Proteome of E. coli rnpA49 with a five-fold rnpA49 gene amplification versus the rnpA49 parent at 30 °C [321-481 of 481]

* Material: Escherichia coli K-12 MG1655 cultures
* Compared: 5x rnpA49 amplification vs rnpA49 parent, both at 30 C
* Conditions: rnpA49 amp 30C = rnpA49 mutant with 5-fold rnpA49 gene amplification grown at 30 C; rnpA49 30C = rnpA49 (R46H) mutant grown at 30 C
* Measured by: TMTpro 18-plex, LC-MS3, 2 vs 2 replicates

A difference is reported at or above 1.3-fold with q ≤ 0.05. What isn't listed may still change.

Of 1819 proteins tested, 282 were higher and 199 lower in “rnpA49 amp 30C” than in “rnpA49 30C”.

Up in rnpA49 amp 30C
* Transcription antitermination protein RfaH (rfaH) | 1.5×
* Copper-exporting P-type ATPase (copA) | 1.5×
* UvrABC system protein A (uvrA) | 1.4×
* 5-keto-D-gluconate 5-reductase (idnO) | 1.4×
* Uncharacterized acetyltransferase YdcK (ydcK) | 1.4×
* Probable acetyl-CoA acetyltransferase (yqeF) | 1.4×
* Stress response kinase A (srkA) | 1.4×
* Protein YceI (yceI) | 1.4×
* Bifunctional purine biosynthesis protein PurH (purH) | 1.4×
* Putative carboxymethylenebutenolidase (ysgA) | 1.4×
* Putative lipopolysaccharide heptosyltransferase 4 (waaU) | 1.4×
* Pantothenate synthetase (panC) | 1.4×
* Isopentenyl-diphosphate Delta-isomerase (idi) | 1.4×
* L-serine dehydratase 2 (sdaB) | 1.4×
* UDP-N-acetylglucosamine 2-epimerase (wecB) | 1.4×
* Putrescine-binding periplasmic protein PotF (potF) | 1.4×
* Maltose O-acetyltransferase (maa) | 1.4×
* Potassium-transporting ATPase ATP-binding subunit (kdpB) | 1.4×
* Uncharacterized protein YjaG (yjaG) | 1.4×
* Transcriptional regulatory protein ZraR (zraR) | 1.4×
* Pseudouridine-5'-phosphate glycosidase (psuG) | 1.4×
* ATP synthase subunit b (atpF) | 1.4×
* Protein/nucleic acid deglycase HchA (hchA) | 1.4×
* Putative carbamoyltransferase YgeW (ygeW) | 1.4×
* IMPACT family member YigZ (yigZ) | 1.4×
* NADH-quinone oxidoreductase subunit G (nuoG) | 1.4×
* DNA-directed RNA polymerase subunit omega (rpoZ) | 1.4×
* Fe(3+) dicitrate transport ATP-binding protein FecE (fecE) | 1.4×
* Bifunctional (p)ppGpp synthase/hydrolase SpoT (spoT) | 1.4×
* Small ribosomal subunit biogenesis GTPase RsgA (rsgA) | 1.4×
* Thermoresistant gluconokinase (gntK) | 1.4×
* Lipopolysaccharide 1,2-glucosyltransferase (waaJ) | 1.4×
* Phosphoethanolamine transferase EptC (eptC) | 1.4×
* Regulatory protein AsnC (asnC) | 1.4×
* Inner membrane lipoprotein DcrB (dcrB) | 1.4×
* Galactose-1-phosphate uridylyltransferase (galT) | 1.4×
* Arginine N-succinyltransferase (astA) | 1.4×
* Sigma factor-binding protein Crl (crl) | 1.4×
* ATP synthase subunit delta (atpH) | 1.4×
* Hydroxycarboxylate dehydrogenase B (hcxB) | 1.4×
* dTDP-4-amino-4,6-dideoxygalactose transaminase (wecE) | 1.4×
* Sec-independent protein translocase protein TatB (tatB) | 1.4×
* 3-octaprenyl-4-hydroxybenzoate carboxy-lyase (ubiD) | 1.4×
* NAD(P)H-flavin reductase (fre) | 1.4×
* Multiphosphoryl transfer protein 1 (fryA) | 1.4×
* Der GTPase-activating protein YihI (yihI) | 1.4×
* Protein FdhE (fdhE) | 1.4×
* DNA adenine methylase (dam) | 1.4×
* Pyridoxal phosphate phosphatase YigL (yigL) | 1.4×
* Ferric siderophore reductase (fhuF) | 1.4×
* Sugar fermentation stimulation protein A (sfsA) | 1.4×
* Protein IscX (iscX) | 1.4×
* Diaminopimelate epimerase (dapF) | 1.4×
* Elongation factor P (efp) | 1.4×
* Co-chaperonin GroES (groES) | 1.4×
* Ubiquinone/menaquinone biosynthesis C-methyltransferase UbiE (ubiE) | 1.4×
* ATP synthase gamma chain (atpG) | 1.4×
* Biosynthetic peptidoglycan transglycosylase (mtgA) | 1.4×
* 2,3-bisphosphoglycerate-independent phosphoglycerate mutase (gpmI) | 1.4×
* Chaperone protein DnaK (dnaK) | 1.4×
* PTS system mannitol-specific EIICBA component (mtlA) | 1.4×
* HTH-type transcriptional regulator EbgR (ebgR) | 1.4×
* Potassium binding protein Kbp (kbp) | 1.4×
* tRNA 2-selenouridine synthase (selU) | 1.4×
* 23S rRNA 5-hydroxycytidine C2501 synthase (rlhA) | 1.4×
* RecBCD enzyme subunit RecB (recB) | 1.4×
* DNA polymerase I (polA) | 1.4×
* Probable 3-deoxy-manno-octulosonic acid transferase (waaZ) | 1.3×
* Ion-translocating oxidoreductase complex subunit E (rsxE) | 1.3×
* Ribosomal RNA large subunit methyltransferase J (rlmJ) | 1.3×
* Dual-specificity RNA pseudouridine synthase RluF (rluF) | 1.3×
* Protoporphyrinogen IX dehydrogenase [quinone] (hemG) | 1.3×
* Replication restart protein PriA (priA) | 1.3×
* Uncharacterized protein YddB (yddB) | 1.3×
* DNA helicase II (uvrD) | 1.3×
* Rhamnosyltransferase WbbL (wbbL) | 1.3×
* Ribonuclease HII (rnhB) | 1.3×
* Putative acyl-CoA dehydrogenase AidB (aidB) | 1.3×
* Sensor histidine kinase DcuS (dcuS) | 1.3×
* Glutathione-binding protein GsiB (gsiB) | 1.3×
* Phosphoglycerol transferase I (mdoB) | 1.3×
* Outer membrane protein assembly factor BamB (bamB) | 1.3×
* Magnesium-transporting ATPase, P-type 1 (mgtA) | 1.3×
* Co-chaperone protein DjlA (djlA) | 1.3×
* GTPase HflX (hflX) | 1.3×
* Fe(3+) dicitrate transport protein FecA (fecA) | 1.3×
* DNA mismatch endonuclease Vsr (vsr) | 1.3×
* Lipopolysaccharide heptosyltransferase 2 (waaF) | 1.3×
* ATP-dependent protease subunit HslV (hslV) | 1.3×
* Lysophospholipase L2 (pldB) | 1.3×
* Lipopolysaccharide glucosyltransferase WaaG (waaG) | 1.3×
* Threonine synthase (thrC) | 1.3×
* Aldehyde reductase Ahr (ahr) | 1.3×
* ATP-dependent DNA helicase YoaA (yoaA) | 1.3×
* UDP-N-acetylenolpyruvoylglucosamine reductase (murB) | 1.3×
* Type I restriction enzyme EcoKI specificity subunit (hsdS) | 1.3×
* D-serine/D-alanine/glycine transporter (cycA) | 1.3×
* Oxygen-independent coproporphyrinogen III oxidase (hemN) | 1.3×
* ATP-dependent DNA helicase Rep (rep) | 1.3×
* Asparagine synthetase B [glutamine-hydrolyzing] (asnB) | 1.3×
* Fructose-6-phosphate aldolase 1 (fsaA) | 1.3×
* Deoxyribose-phosphate aldolase (deoC) | 1.3×
* Glycine--tRNA ligase alpha subunit (glyQ) | 1.3×
* Serine transporter SdaC (sdaC) | 1.3×
* HTH-type transcriptional regulator TreR (treR) | 1.3×
* Hydroxyacylglutathione hydrolase GloC (gloC) | 1.3×
* Magnesium transport protein CorA (corA) | 1.3×
* Oxygen-insensitive NADPH nitroreductase (nfsA) | 1.3×
* ATP-dependent 6-phosphofructokinase isozyme 1 (pfkA) | 1.3×
* Methylglyoxal reductase DkgA (dkgA) | 1.3×
* CTP synthase (pyrG) | 1.3×
* Soluble pyridine nucleotide transhydrogenase (sthA) | 1.3×
* PFL-like enzyme TdcE (tdcE) | 1.3×
* Recombination protein RecR (recR) | 1.3×
* D-allose-binding periplasmic protein (alsB) | 1.3×
* Glycerophosphodiester phosphodiesterase, cytoplasmic (ugpQ) | 1.3×
* Protein YjdN (yjdN) | 1.3×
* Lysine/arginine/ornithine-binding periplasmic protein (argT) | 1.3×
* Siroheme synthase (cysG) | 1.3×
* Putative transport protein YdiK (ydiK) | 1.3×
* sn-glycerol-3-phosphate import ATP-binding protein UgpC (ugpC) | 1.3×
* Glutathione-regulated potassium-efflux system protein KefC (kefC) | 1.3×

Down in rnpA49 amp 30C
* Phosphate regulon sensor protein PhoR (phoR) | 1.4×
* N-ethylmaleimide reductase (nemA) | 1.3×
* Low specificity L-threonine aldolase (ltaE) | 1.3×
* FAD:protein FMN transferase (apbE) | 1.3×
* NAD(P) transhydrogenase subunit beta (pntB) | 1.3×
* Glyceraldehyde-3-phosphate dehydrogenase A (gapA) | 1.3×
* Uncharacterized protein YfgD (yfgD) | 1.3×
* 7-cyano-7-deazaguanine synthase (queC) | 1.3×
* Zinc chaperone YeiR (yeiR) | 1.3×
* Dye-decolorizing peroxidase YfeX (yfeX) | 1.3×
* Macrolide export protein MacA (macA) | 1.3×
* Uncharacterized protein YnjA (ynjA) | 1.3×
* Antitoxin RelB (relB) | 1.3×
* Prophage integrase IntF (intF) | 1.3×
* Asparagine--tRNA ligase (asnS) | 1.3×
* N-acetylmuramoyl-L-alanine amidase AmiA (amiA) | 1.3×
* Cys-tRNA(Pro)/Cys-tRNA(Cys) deacylase YbaK (ybaK) | 1.3×
* UPF0306 protein YhbP (yhbP) | 1.3×
* Ribosome maturation factor RimM (rimM) | 1.3×
* Protein InaA (inaA) | 1.3×
* Ribosomal large subunit pseudouridine synthase C (rluC) | 1.3×
* Fumarate reductase iron-sulfur subunit (frdB) | 1.3×
* Lipid A 1-diphosphate synthase (lpxT) | 1.3×
* Phospho-2-dehydro-3-deoxyheptonate aldolase, Tyr-sensitive (aroF) | 1.3×
* Transposase InsI for insertion sequence element IS30A (insI1) | 1.3×
* HTH-type transcriptional repressor ComR (comR) | 1.3×
* Chaperone protein YcdY (ycdY) | 1.3×
* Fumarate reductase flavoprotein subunit (frdA) | 1.3×
* NADP-specific glutamate dehydrogenase (gdhA) | 1.3×
* Lipoprotein NlpI (nlpI) | 1.3×
* Oxygen-dependent choline dehydrogenase (betA) | 1.3×
* Phospho-2-dehydro-3-deoxyheptonate aldolase, Trp-sensitive (aroH) | 1.3×
* Phosphoglycolate phosphatase (gph) | 1.3×
* Glucose-6-phosphate 1-dehydrogenase (zwf) | 1.3×
* Phosphodiesterase YfcE (yfcE) | 1.3×
* Leucine-responsive regulatory protein (lrp) | 1.3×
* Aminodeoxychorismate lyase (pabC) | 1.3×
* Cytochrome bd-I ubiquinol oxidase subunit 1 (cydA) | 1.3×
* Exodeoxyribonuclease III (xthA) | 1.3×